Title: Trypanosoma cruzi C4B63_63g81 (Protein transport protein SEC23)

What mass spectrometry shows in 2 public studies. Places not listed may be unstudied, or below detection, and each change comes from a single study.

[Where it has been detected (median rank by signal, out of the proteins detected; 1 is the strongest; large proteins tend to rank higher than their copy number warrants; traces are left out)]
cultured cells (Trypanosoma cruzi with Rattus norvegicus) | no. 550 of 3100 (1 study)
trypomastigotes | no. 1400 of 2300 (1 study)
cultured cells | no. 1700 of 3200 (1 study)

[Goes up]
metacyclic trypomastigotes vs epimastigotes [Trypanosoma cruzi Sylvio X10 metacyclic trypomastigotes purified from culture vs Trypanosoma cruzi Sylvio X10 epimastigotes from axenic culture]: 1.9-fold (n=4)
amastigotes vs epimastigotes [Trypanosoma cruzi Sylvio X10 amastigotes purified from infected H9-C2 cardiomyocyte cultures vs Trypanosoma cruzi Sylvio X10 epimastigotes from axenic culture]: 4.9-fold (n=4)
cell-derived trypomastigotes vs epimastigotes [Trypanosoma cruzi Sylvio X10 cell culture-derived trypomastigotes from infected H9-C2 cardiomyocyte cultures vs Trypanosoma cruzi Sylvio X10 epimastigotes from axenic culture]: 3.6-fold (n=4)